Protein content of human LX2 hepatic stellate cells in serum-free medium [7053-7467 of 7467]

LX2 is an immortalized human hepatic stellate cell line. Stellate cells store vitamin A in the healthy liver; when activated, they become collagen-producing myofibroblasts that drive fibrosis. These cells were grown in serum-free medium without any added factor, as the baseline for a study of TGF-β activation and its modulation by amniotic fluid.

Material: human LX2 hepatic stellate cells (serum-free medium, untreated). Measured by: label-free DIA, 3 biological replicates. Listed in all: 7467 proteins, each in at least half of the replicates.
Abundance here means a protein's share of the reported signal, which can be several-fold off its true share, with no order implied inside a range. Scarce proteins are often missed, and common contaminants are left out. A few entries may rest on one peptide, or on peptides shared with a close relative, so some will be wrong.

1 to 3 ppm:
ABCA1 (Phospholipid-transporting ATPase ABCA1) [O95477]; ABCC5 (ATP-binding cassette sub-family C member 5) [O15440]; ABRAXAS1 (BRCA1-A complex subunit Abraxas 1) [Q6UWZ7]; ABT1 (Activator of basal transcription 1) [Q9ULW3]; ABTB1 (Ankyrin repeat and BTB/POZ domain-containing protein 1) [Q969K4]; ACBD7 (Acyl-CoA-binding domain-containing protein 7) [Q8N6N7]; ADCK5 (Uncharacterized aarF domain-containing protein kinase 5) [Q3MIX3]; ADIPOR1 (Adiponectin receptor protein 1) [Q96A54]; ADRA2A (Alpha-2A adrenergic receptor) [P08913]; AEBP1 (Adipocyte enhancer-binding protein 1) [Q8IUX7]; AFAP1L1 (Actin filament-associated protein 1-like 1) [Q8TED9]; AFAP1L2 (Actin filament-associated protein 1-like 2) [Q8N4X5]; AFF3 (AF4/FMR2 family member 3) [P51826]; AHR (Aryl hydrocarbon receptor) [P35869]; AMDHD2 (N-acetylglucosamine-6-phosphate deacetylase) [Q9Y303]; ANK1 (Ankyrin-1) [P16157]; ANKS3 (Ankyrin repeat and SAM domain-containing protein 3) [Q6ZW76]; APBB1IP (Amyloid beta A4 precursor protein-binding family B member 1-interacting protein) [Q7Z5R6]; APOBEC3F (DNA dC->dU-editing enzyme APOBEC-3F) [Q8IUX4]; ARHGAP22 (Rho GTPase-activating protein 22) [Q7Z5H3]; ARID4B (AT-rich interactive domain-containing protein 4B) [Q4LE39]; ARID5B (AT-rich interactive domain-containing protein 5B) [Q14865]; ARL13B (ADP-ribosylation factor-like protein 13B) [Q3SXY8]; ARL15 (ADP-ribosylation factor-like protein 15) [Q9NXU5]; ARL4C (ADP-ribosylation factor-like protein 4C) [P56559]; ASXL2 (Putative Polycomb group protein ASXL2) [Q76L83]; ATAD2 (ATPase family AAA domain-containing protein 2) [Q6PL18]; ATG101 (Autophagy-related protein 101) [Q9BSB4].
ATG4B (Cysteine protease ATG4B) [Q9Y4P1]; ATP13A2 (Polyamine-transporting ATPase 13A2) [Q9NQ11]; ATXN7 (Ataxin-7) [O15265]; AXIN1 (Axin-1) [O15169]; B4GALT1 (Beta-1,4-galactosyltransferase 1) [P15291]; BABAM1 (BRISC and BRCA1-A complex member 1) [Q9NWV8]; BBS7 (BBSome complex member BBS7) [Q8IWZ6]; BMPER (BMP-binding endothelial regulator protein) [Q8N8U9]; BMPR1A (Bone morphogenetic protein receptor type-1A) [P36894]; BNIP3 (BCL2/adenovirus E1B 19 kDa protein-interacting protein 3) [Q12983]; BOLA3 (BolA-like protein 3) [Q53S33]; BORCS7 (BLOC-1-related complex subunit 7) [Q96B45]; BRD7 (Bromodomain-containing protein 7) [Q9NPI1]; BRMS1L (Breast cancer metastasis-suppressor 1-like protein) [Q5PSV4]; C15orf32 (Uncharacterized protein C15orf32) [Q32M92]; C19orf53 (Leydig cell tumor 10 kDa protein homolog) [Q9UNZ5]; C1orf21 (Uncharacterized protein C1orf21) [Q9H246]; C1R (Complement C1r subcomponent) [P00736]; C2CD3 (C2 domain-containing protein 3) [Q4AC94]; CALHM5 (Calcium homeostasis modulator protein 5) [Q8N5C1]; CAND2 (Cullin-associated NEDD8-dissociated protein 2) [O75155]; CBFA2T2 (Protein CBFA2T2) [O43439]; CCDC106 (Coiled-coil domain-containing protein 106) [Q9BWC9]; CCDC167 (Coiled-coil domain-containing protein 167) [Q9P0B6]; CCDC82 (Coiled-coil domain-containing protein 82) [Q8N4S0]; CD33 (Myeloid cell surface antigen CD33) [P20138]; CDK10 (Cyclin-dependent kinase 10) [Q15131]; CDK2AP1 (Cyclin-dependent kinase 2-associated protein 1) [O14519].
CDKL5 (Cyclin-dependent kinase-like 5) [O76039]; CEBPB (CCAAT/enhancer-binding protein beta) [P17676]; CELSR3 (Cadherin EGF LAG seven-pass G-type receptor 3) [Q9NYQ7]; CEMIP (Cell migration-inducing and hyaluronan-binding protein) [Q8WUJ3]; CENATAC (Centrosomal AT-AC splicing factor) [Q86UT8]; CEP112 (Centrosomal protein of 112 kDa) [Q8N8E3]; CEP152 (Centrosomal protein of 152 kDa) [O94986]; CEP57 (Centrosomal protein of 57 kDa) [Q86XR8]; CEP89 (Centrosomal protein of 89 kDa) [Q96ST8]; CEPT1 (Choline/ethanolaminephosphotransferase 1) [Q9Y6K0]; CFAP418 (Cilia- and flagella-associated protein 418) [Q96NL8]; CFAP97 (Cilia- and flagella-associated protein 97) [Q9P2B7]; CGN (Cingulin) [Q9P2M7]; CGRRF1 (Cell growth regulator with RING finger domain protein 1) [Q99675]; CLECL1P (Putative C-type lectin-like domain family 1) [Q8IZS7]; CNK3/IPCEF1 (CNK3/IPCEF1 fusion protein) [G9CGD6]; COA1 (Cytochrome c oxidase assembly factor 1 homolog) [Q9GZY4]; COA4 (Cytochrome c oxidase assembly factor 4 homolog, mitochondrial) [Q9NYJ1]; COIL (Coilin) [P38432]; COMMD2 (COMM domain-containing protein 2) [Q86X83]; COQ2 (4-hydroxybenzoate polyprenyltransferase, mitochondrial) [Q96H96]; COQ3 (Ubiquinone biosynthesis O-methyltransferase, mitochondrial) [Q9NZJ6]; CPEB4 (Cytoplasmic polyadenylation element-binding protein 4) [Q17RY0]; CSGALNACT2 (Chondroitin sulfate N-acetylgalactosaminyltransferase 2) [Q8N6G5]; CTNS (Cystinosin) [O60931]; CUL9 (Cullin-9) [Q8IWT3]; CWC22 (Pre-mRNA-splicing factor CWC22 homolog) [Q9HCG8]; CXorf38 (Uncharacterized protein CXorf38) [Q8TB03].
DCAF12 (DDB1- and CUL4-associated factor 12) [Q5T6F0]; DCDC2 (Doublecortin domain-containing protein 2) [Q9UHG0]; DCHS1 (Protocadherin-16) [Q96JQ0]; DEF6 (Differentially expressed in FDCP 6 homolog) [Q9H4E7]; DEF8 (Differentially expressed in FDCP 8 homolog) [Q6ZN54]; DEPDC1 (DEP domain-containing protein 1A) [Q5TB30]; DET1 (DET1 homolog) [Q7L5Y6]; DHX35 (Probable ATP-dependent RNA helicase DHX35) [Q9H5Z1]; DISP2 (Protein dispatched homolog 2) [A7MBM2]; DNAAF2 (Protein kintoun) [Q9NVR5]; DNAL4 (Dynein axonemal light chain 4) [O96015]; DNASE1L1 (Deoxyribonuclease-1-like 1) [P49184]; DPY19L3 (Protein C-mannosyl-transferase DPY19L3) [Q6ZPD9]; E2F7 (Transcription factor E2F7) [Q96AV8]; EDEM1 (ER degradation-enhancing alpha-mannosidase-like protein 1) [Q92611]; EFEMP1 (EGF-containing fibulin-like extracellular matrix protein 1) [Q12805]; ENPP1 (Ectonucleotide pyrophosphatase/phosphodiesterase family member 1) [P22413]; ENTREP3 (Protein ENTREP3) [P81408]; EXO1 (Exonuclease 1) [Q9UQ84]; FABP3 (Fatty acid-binding protein, heart) [P05413]; FAM241A (Uncharacterized protein FAM241A) [Q8N8J7]; FBXO11 (F-box only protein 11) [Q86XK2]; FBXO28 (F-box only protein 28) [Q9NVF7]; FBXO6 (F-box only protein 6) [Q9NRD1]; FCSK (L-fucose kinase) [Q8N0W3]; FERMT3 (Fermitin family homolog 3) [Q86UX7]; FERRY3 (Ferry endosomal RAB5 effector complex subunit 3) [Q9NQ89]; FGD5 (FYVE, RhoGEF and PH domain-containing protein 5) [Q6ZNL6].
FKBP14 (Peptidyl-prolyl cis-trans isomerase FKBP14) [Q9NWM8]; FOXO3 (Forkhead box protein O3) [O43524]; FRY (Protein furry homolog) [Q5TBA9]; FST (Follistatin) [P19883]; FZD1 (Frizzled-1) [Q9UP38]; FZD8 (Frizzled-8) [Q9H461]; GALNT3 (Polypeptide N-acetylgalactosaminyltransferase 3) [Q14435]; GATA2 (Endothelial transcription factor GATA-2) [P23769]; GATC (Glutamyl-tRNA(Gln) amidotransferase subunit C, mitochondrial) [O43716]; GFOD2 (Glucose-fructose oxidoreductase domain-containing protein 2) [Q3B7J2]; GLI3 (Transcriptional activator GLI3) [P10071]; GNAZ (Guanine nucleotide-binding protein G(z) subunit alpha) [P19086]; GRK5 (G protein-coupled receptor kinase 5) [P34947]; HDAC11 (Histone deacetylase 11) [Q96DB2]; HDDC3 (Guanosine-3',5'-bis(diphosphate) 3'-pyrophosphohydrolase MESH1) [Q8N4P3]; HECW2 (E3 ubiquitin-protein ligase HECW2) [Q9P2P5]; HIPK1 (Homeodomain-interacting protein kinase 1) [Q86Z02]; HMBOX1 (Homeobox-containing protein 1) [Q6NT76]; HMGN4 (High mobility group nucleosome-binding domain-containing protein 4) [O00479]; HOMER1 (Homer protein homolog 1) [Q86YM7]; HOXA5 (Homeobox protein Hox-A5) [P20719]; HOXB9 (Homeobox protein Hox-B9) [P17482]; HOXC4 (Homeobox protein Hox-C4) [P09017]; HPS5 (BLOC-2 complex member HPS5) [Q9UPZ3]; HSD17B14 (L-fucose dehydrogenase) [Q9BPX1]; HSF2 (Heat shock factor protein 2) [Q03933]; ID1 (DNA-binding protein inhibitor ID-1) [P41134]; IFIH1 (Interferon-induced helicase C domain-containing protein 1) [Q9BYX4].
IFRD2 (Interferon-related developmental regulator 2) [Q12894]; IFT122 (Intraflagellar transport protein 122 homolog) [Q9HBG6]; INO80E (INO80 complex subunit E) [Q8NBZ0]; IRAK2 (Interleukin-1 receptor-associated kinase-like 2) [O43187]; JARID2 (Protein Jumonji) [Q92833]; KBTBD7 (Kelch repeat and BTB domain-containing protein 7) [Q8WVZ9]; KCTD20 (BTB/POZ domain-containing protein KCTD20) [Q7Z5Y7]; KDELR3 (ER lumen protein-retaining receptor 3) [O43731]; KDM4D (Lysine-specific demethylase 4D) [Q6B0I6]; KIF18A (Kinesin-like protein KIF18A) [Q8NI77]; KIF9 (Kinesin-like protein KIF9) [Q9HAQ2]; KIZ (Centrosomal protein kizuna) [Q2M2Z5]; KLF2 (Krueppel-like factor 2) [Q9Y5W3]; KLHL21 (Kelch-like protein 21) [Q9UJP4]; KSR1 (Kinase suppressor of Ras 1) [Q8IVT5]; LAMA1 (Laminin subunit alpha-1) [P25391]; LEF1 (Lymphoid enhancer-binding factor 1) [Q9UJU2]; LGALS9 (Galectin-9) [O00182]; LMO4 (LIM domain transcription factor LMO4) [P61968]; LRR1 (Leucine-rich repeat protein 1) [Q96L50]; LTBP2 (Latent-transforming growth factor beta-binding protein 2) [Q14767]; LZTS2 (Leucine zipper putative tumor suppressor 2) [Q9BRK4]; MAML1 (Mastermind-like protein 1) [Q92585]; MANBA (Beta-mannosidase) [O00462]; MARCHF7 (E3 ubiquitin-protein ligase MARCHF7) [Q9H992]; MAST2 (Microtubule-associated serine/threonine-protein kinase 2) [Q6P0Q8]; MAZ (Myc-associated zinc finger protein) [P56270]; MED22 (Mediator of RNA polymerase II transcription subunit 22) [Q15528].
MED27 (Mediator of RNA polymerase II transcription subunit 27) [Q6P2C8]; MED7 (Mediator of RNA polymerase II transcription subunit 7) [O43513]; MEGF6 (Multiple epidermal growth factor-like domains protein 6) [O75095]; MEGF9 (Multiple epidermal growth factor-like domains protein 9) [Q9H1U4]; MEX3D (RNA-binding protein MEX3D) [Q86XN8]; MFSD14B (Hippocampus abundant transcript-like protein 1) [Q5SR56]; MINDY3 (Ubiquitin carboxyl-terminal hydrolase MINDY-3) [Q9H8M7]; MIS18A (Protein Mis18-alpha) [Q9NYP9]; MMP2 (72 kDa type IV collagenase) [P08253]; MSANTD3 (Myb/SANT-like DNA-binding domain-containing protein 3) [Q96H12]; MSL2 (E3 ubiquitin-protein ligase MSL2) [Q9HCI7]; MSL3 (MSL complex subunit 3) [Q8N5Y2]; MT1F (Metallothionein-1F) [P04733]; MTBP (Mdm2-binding protein) [Q96DY7]; MYSM1 (Deubiquitinase MYSM1) [Q5VVJ2]; N4BP2L2 (NEDD4-binding protein 2-like 2) [Q92802]; NAF1 (H/ACA ribonucleoprotein complex non-core subunit NAF1) [Q96HR8]; NCOA4 (Nuclear receptor coactivator 4) [Q13772]; NCOA5 (Nuclear receptor coactivator 5) [Q9HCD5]; NES (Nestin) [P48681]; NFATC3 (Nuclear factor of activated T-cells, cytoplasmic 3) [Q12968]; NHSL2 (NHS-like protein 2) [Q5HYW2]; NKIRAS2 (NF-kappa-B inhibitor-interacting Ras-like protein 2) [Q9NYR9]; NKX3-1 (Homeobox protein Nkx-3.1) [Q99801]; NMNAT1 (Nicotinamide/nicotinic acid mononucleotide adenylyltransferase 1) [Q9HAN9]; NOS1AP (Carboxyl-terminal PDZ ligand of neuronal nitric oxide synthase protein) [O75052]; NOTCH3 (Neurogenic locus notch homolog protein 3) [Q9UM47]; NPRL3 (GATOR1 complex protein NPRL3) [Q12980].
NR2C1 (Nuclear receptor subfamily 2 group C member 1) [P13056]; NRIP1 (Nuclear receptor-interacting protein 1) [P48552]; NTN4 (Netrin-4) [Q9HB63]; OXTR (Oxytocin receptor) [P30559]; PACRGL (PACRG-like protein) [Q8N7B6]; PALD1 (Paladin) [Q9ULE6]; PANX1 (Pannexin-1) [Q96RD7]; PCBP3 (Poly(rC)-binding protein 3) [P57721]; PCGF5 (Polycomb group RING finger protein 5) [Q86SE9]; PCGF6 (Polycomb group RING finger protein 6) [Q9BYE7]; PDE4D (3',5'-cyclic-AMP phosphodiesterase 4D) [Q08499]; PDRG1 (p53 and DNA damage-regulated protein 1) [Q9NUG6]; PER1 (Period circadian protein homolog 1) [O15534]; PHF12 (PHD finger protein 12) [Q96QT6]; PHF20L1 (PHD finger protein 20-like protein 1) [A8MW92]; PHRF1 (PHD and RING finger domain-containing protein 1) [Q9P1Y6]; PHYHD1 (Phytanoyl-CoA dioxygenase domain-containing protein 1) [Q5SRE7]; PICK1 (PRKCA-binding protein) [Q9NRD5]; PIGA (Phosphatidylinositol N-acetylglucosaminyltransferase subunit A) [P37287]; PIK3IP1 (Phosphoinositide-3-kinase-interacting protein 1) [Q96FE7]; PINK1 (Serine/threonine-protein kinase PINK1, mitochondrial) [Q9BXM7]; PIP5KL1 (Phosphatidylinositol 4-phosphate 5-kinase-like protein 1) [Q5T9C9]; PLAU (Urokinase-type plasminogen activator) [P00749]; PLEKHG2 (Pleckstrin homology domain-containing family G member 2) [Q9H7P9]; PNPLA2 (Patatin-like phospholipase domain-containing protein 2) [Q96AD5]; POGZ (Pogo transposable element with ZNF domain) [Q7Z3K3]; PPCDC (Phosphopantothenoylcysteine decarboxylase) [Q96CD2]; PPFIBP2 (Liprin-beta-2) [Q8ND30].
PRCC (Proline-rich protein PRCC) [Q92733]; PRDM4 (PR domain zinc finger protein 4) [Q9UKN5]; PRKAR1B (cAMP-dependent protein kinase type I-beta regulatory subunit) [P31321]; PRKCZ (Protein kinase C zeta type) [Q05513]; PROSER1 (Proline and serine-rich protein 1) [Q86XN7]; PSG4 (Pregnancy-specific beta-1-glycoprotein 4) [Q00888]; RAB27B (Ras-related protein Rab-27B) [O00194]; RAB36 (Ras-related protein Rab-36) [O95755]; RAB40C (Ras-related protein Rab-40C) [Q96S21]; RAP1GAP2 (Rap1 GTPase-activating protein 2) [Q684P5]; RBM42 (RNA-binding protein 42) [Q9BTD8]; RBM45 (RNA-binding protein 45) [Q8IUH3]; RBMXL1 (RNA binding motif protein, X-linked-like-1) [Q96E39]; RCOR3 (REST corepressor 3) [Q9P2K3]; REV1 (DNA repair protein REV1) [Q9UBZ9]; RFXAP (Regulatory factor X-associated protein) [O00287]; RGMB (Repulsive guidance molecule B) [Q6NW40]; RMND5B (E3 ubiquitin-protein transferase RMND5B) [Q96G75]; RNF10 (E3 ubiquitin-protein ligase RNF10) [Q8N5U6]; RNF149 (E3 ubiquitin-protein ligase RNF149) [Q8NC42]; RNF150 (RING finger protein 150) [Q9ULK6]; RPE (Ribulose-phosphate 3-epimerase) [Q96AT9]; RPL22L1 (Ribosomal protein eL22-like) [Q6P5R6]; RPP21 (Ribonuclease P protein subunit p21) [Q9H633]; RUSC2 (AP-4 complex accessory subunit RUSC2) [Q8N2Y8]; S1PR2 (Sphingosine 1-phosphate receptor 2) [O95136]; SC5D (Lathosterol oxidase) [O75845]; SCAI (Protein SCAI) [Q8N9R8].
SCAPER (S phase cyclin A-associated protein in the endoplasmic reticulum) [Q9BY12]; SECISBP2 (Selenocysteine insertion sequence-binding protein 2) [Q96T21]; SEMA5A (Semaphorin-5A) [Q13591]; SEMA7A (Semaphorin-7A) [O75326]; SENP5 (Sentrin-specific protease 5) [Q96HI0]; SERF2 (Small EDRK-rich factor 2) [P84101]; SETD5 (Histone-lysine N-methyltransferase SETD5) [Q9C0A6]; SGCB (Beta-sarcoglycan) [Q16585]; SGO1 (Shugoshin 1) [Q5FBB7]; SGO2 (Shugoshin 2) [Q562F6]; SGSM2 (Small G protein signaling modulator 2) [O43147]; SH2B3 (SH2B adapter protein 3) [Q9UQQ2]; SHROOM2 (Protein Shroom2) [Q13796]; SIAH2 (E3 ubiquitin-protein ligase SIAH2) [O43255]; SIRT5 (NAD-dependent protein deacylase sirtuin-5, mitochondrial) [Q9NXA8]; SIX5 (Homeobox protein SIX5) [Q8N196]; SKI (Ski oncogene) [P12755]; SLC22A5 (Organic cation/carnitine transporter 2) [O76082]; SLC35F2 (Solute carrier family 35 member F2) [Q8IXU6]; SLC43A2 (Large neutral amino acids transporter small subunit 4) [Q8N370]; SLC7A6 (Y+L amino acid transporter 2) [Q92536]; SNAP47 (Synaptosomal-associated protein 47) [Q5SQN1]; SNAPC1 (snRNA-activating protein complex subunit 1) [Q16533]; SNIP1 (Smad nuclear-interacting protein 1) [Q8TAD8]; SNPH (Syntaphilin) [O15079]; SOCS5 (Suppressor of cytokine signaling 5) [O75159]; SP2 (Transcription factor Sp2) [Q02086]; SP4 (Transcription factor Sp4) [Q02446].
SPAG1 (Sperm-associated antigen 1) [Q07617]; SPNS1 (Protein spinster homolog 1) [Q9H2V7]; SPRED1 (Sprouty-related, EVH1 domain-containing protein 1) [Q7Z699]; SPRYD3 (SPRY domain-containing protein 3) [Q8NCJ5]; SRCAP (Helicase SRCAP) [Q6ZRS2]; SSH1 (Protein phosphatase Slingshot homolog 1) [Q8WYL5]; ST3GAL4 (CMP-N-acetylneuraminate-beta-galactosamide-alpha-2,3-sialyltransferase 4) [Q11206]; STC1 (Stanniocalcin-1) [P52823]; STK16 (Serine/threonine-protein kinase 16) [O75716]; STK32B (Serine/threonine-protein kinase 32B) [Q9NY57]; STN1 (CST complex subunit STN1) [Q9H668]; TANGO6 (Transport and Golgi organization protein 6 homolog) [Q9C0B7]; TCEAL9 (Transcription elongation factor A protein-like 9) [Q9UHQ7]; TCTN3 (Tectonic-3) [Q6NUS6]; TENT4B (Terminal nucleotidyltransferase 4B) [Q8NDF8]; TFDP2 (Transcription factor Dp-2) [Q14188]; TFPI (Tissue factor pathway inhibitor) [P10646]; TFPI2 (Tissue factor pathway inhibitor 2) [P48307]; TIMM9 (Mitochondrial import inner membrane translocase subunit Tim9) [Q9Y5J7]; TMCO6 (Transmembrane and coiled-coil domain-containing protein 6) [Q96DC7]; TMEM131L (Transmembrane protein 131-like) [A2VDJ0]; TMEM171 (Transmembrane protein 171) [Q8WVE6]; TMEM263 (Transmembrane protein 263) [Q8WUH6]; TMEM38A (Trimeric intracellular cation channel type A) [Q9H6F2]; TMEM41A (Transmembrane protein 41A) [Q96HV5]; TMEM67 (Meckelin) [Q5HYA8]; TMEM87B (Transmembrane protein 87B) [Q96K49]; TMEM94 (Transmembrane protein 94) [Q12767].
TNFAIP8 (Tumor necrosis factor alpha-induced protein 8) [O95379]; TNFRSF1B (Tumor necrosis factor receptor superfamily member 1B) [P20333]; TNK2 (Activated CDC42 kinase 1) [Q07912]; TPO (Thyroid peroxidase) [P07202]; TRAF7 (E3 ubiquitin-protein ligase TRAF7) [Q6Q0C0]; TRAIP (E3 ubiquitin-protein ligase TRAIP) [Q9BWF2]; TRDMT1 (tRNA (cytosine(38)-C(5))-methyltransferase) [O14717]; TRMT10A (tRNA methyltransferase 10 homolog A) [Q8TBZ6]; TRMT112 (Multifunctional methyltransferase subunit TRM112-like protein) [Q9UI30]; TRMT13 (tRNA:m(4)X modification enzyme TRM13 homolog) [Q9NUP7]; TRMT61A (tRNA (adenine(58)-N(1))-methyltransferase catalytic subunit TRMT61A) [Q96FX7]; TSPAN2 (Tetraspanin-2) [O60636]; TTC3 (E3 ubiquitin-protein ligase TTC3) [P53804]; TTC31 (Tetratricopeptide repeat protein 31) [Q49AM3]; TTC39B (Tetratricopeptide repeat protein 39B) [Q5VTQ0]; TXN2 (Thioredoxin, mitochondrial) [Q99757]; UBAP1 (Ubiquitin-associated protein 1) [Q9NZ09]; UBR3 (E3 ubiquitin-protein ligase UBR3) [Q6ZT12]; USP31 (Ubiquitin carboxyl-terminal hydrolase 31) [Q70CQ4]; USP46 (Ubiquitin carboxyl-terminal hydrolase 46) [P62068]; UTP23 (rRNA-processing protein UTP23 homolog) [Q9BRU9]; VLDLR (Very low-density lipoprotein receptor) [P98155]; VPS37B (Vacuolar protein sorting-associated protein 37B) [Q9H9H4]; WSB2 (WD repeat and SOCS box-containing protein 2) [Q9NYS7]; YTHDC1 (YTH domain-containing protein 1) [Q96MU7]; ZBTB14 (Zinc finger and BTB domain-containing protein 14) [O43829]; ZBTB17 (Zinc finger and BTB domain-containing protein 17) [Q13105]; ZC3H12A (Endoribonuclease ZC3H12A) [Q5D1E8].
ZCCHC9 (Zinc finger CCHC domain-containing protein 9) [Q8N567]; ZFP64 (Zinc finger protein 64) [Q9NTW7]; ZMYM1 (Zinc finger MYM-type protein 1) [Q5SVZ6]; ZMYM5 (Zinc finger MYM-type protein 5) [Q9UJ78]; ZNF264 (Zinc finger protein 264) [O43296]; ZNF3 (Zinc finger protein 3) [P17036]; ZNF407 (Zinc finger protein 407) [Q9C0G0]; ZNF460 (Zinc finger protein 460) [Q14592]; ZNF503 (Zinc finger protein 503) [Q96F45]; ZNF8 (Zinc finger protein 8) [P17098]; ZNF827 (Zinc finger protein 827) [Q17R98].

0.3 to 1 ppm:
ACKR3 (Atypical chemokine receptor 3) [P25106]; ADAM23 (Disintegrin and metalloproteinase domain-containing protein 23) [O75077]; ADAMTS1 (A disintegrin and metalloproteinase with thrombospondin motifs 1) [Q9UHI8]; ANKRD11 (Ankyrin repeat domain-containing protein 11) [Q6UB99]; ARHGAP32 (Rho GTPase-activating protein 32) [A7KAX9]; BORA (Protein aurora borealis) [Q6PGQ7]; C1S (Complement C1s subcomponent) [P09871]; CCDC138 (Coiled-coil domain-containing protein 138) [Q96M89]; CEP120 (Centrosomal protein of 120 kDa) [Q8N960]; CTSO (Cathepsin O) [P43234]; CXXC5 (CXXC-type zinc finger protein 5) [Q7LFL8]; CYHR1 [Q6ZMK1]; EIF2AK1 (Eukaryotic translation initiation factor 2-alpha kinase 1) [Q9BQI3].
ENOX2 (Ecto-NOX disulfide-thiol exchanger 2) [Q16206]; EPC2 (Enhancer of polycomb homolog 2) [Q52LR7]; EZH1 (Histone-lysine N-methyltransferase EZH1) [Q92800]; FAM193B (Protein FAM193B) [Q96PV7]; FARS2 (Phenylalanine--tRNA ligase, mitochondrial) [O95363]; FIBP (Acidic fibroblast growth factor intracellular-binding protein) [O43427]; FOXN2 (Forkhead box protein N2) [P32314]; FOXN3 (Forkhead box protein N3) [O00409]; GEN1 (Flap endonuclease GEN homolog 1) [Q17RS7]; HELB (DNA helicase B) [Q8NG08]; HIVEP2 (Transcription factor HIVEP2) [P31629]; IFFO2 (Intermediate filament family orphan 2) [Q5TF58]; ING4 (Inhibitor of growth protein 4) [Q9UNL4].
INO80 (Chromatin-remodeling ATPase INO80) [Q9ULG1]; KCNQ5 (Potassium voltage-gated channel subfamily KQT member 5) [Q9NR82]; KDM4C (Lysine-specific demethylase 4C) [Q9H3R0]; KLC3 (Kinesin light chain 3) [Q6P597]; LCOR (Ligand-dependent corepressor) [Q96JN0]; MLLT6 (Protein AF-17) [P55198]; NAIF1 (Nuclear apoptosis-inducing factor 1) [Q69YI7]; NSMCE4A (Non-structural maintenance of chromosomes element 4 homolog A) [Q9NXX6]; OLFML3 (Olfactomedin-like protein 3) [Q9NRN5]; PHLDB3 (Pleckstrin homology-like domain family B member 3) [Q6NSJ2]; PNKD (Probable thioesterase PNKD) [Q8N490]; PRR16 (Protein Largen) [Q569H4]; PWWP2A (PWWP domain-containing protein 2A) [Q96N64].
SEMG1 (Semenogelin-1) [P04279]; SLC35F5 (Solute carrier family 35 member F5) [Q8WV83]; SLX4IP (Protein SLX4IP) [Q5VYV7]; SOD3 (Extracellular superoxide dismutase [Cu-Zn]) [P08294]; SOX11 (Transcription factor SOX-11) [P35716]; SPSB1 (SPRY domain-containing SOCS box protein 1) [Q96BD6]; SS18L1 (Calcium-responsive transactivator) [O75177]; STC2 (Stanniocalcin-2) [O76061]; STRADB (STE20-related kinase adapter protein beta) [Q9C0K7]; TBKBP1 (TANK-binding kinase 1-binding protein 1) [A7MCY6]; TFEB (Transcription factor EB) [P19484]; TIMM10B (Mitochondrial import inner membrane translocase subunit Tim10 B) [Q9Y5J6]; TIMM8B (Mitochondrial import inner membrane translocase subunit Tim8 B) [Q9Y5J9].
USP12 (Ubiquitin carboxyl-terminal hydrolase 12) [O75317]; UTP14C (U3 small nucleolar RNA-associated protein 14 homolog C) [Q5TAP6]; UVRAG (UV radiation resistance-associated gene protein) [Q9P2Y5]; VANGL2 (Vang-like protein 2) [Q9ULK5]; VEGFC (Vascular endothelial growth factor C) [P49767]; WWC1 (Protein KIBRA) [Q8IX03]; ZBTB24 (Zinc finger and BTB domain-containing protein 24) [O43167]; ZNF808 (Zinc finger protein 808) [Q8N4W9]; ZNF883 (Zinc finger protein 883) [P0CG24]; ZSWIM6 (Zinc finger SWIM domain-containing protein 6) [Q9HCJ5].

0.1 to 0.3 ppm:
ADAM12 (Disintegrin and metalloproteinase domain-containing protein 12) [O43184]; BMP1 (Bone morphogenetic protein 1) [P13497]; CCDC89 (Coiled-coil domain-containing protein 89) [Q8N998]; COL2A1 (Collagen alpha-1(II) chain) [P02458]; ODF2 (Outer dense fiber protein 2) [Q5BJF6]; RWDD2A (RWD domain-containing protein 2A) [Q9UIY3].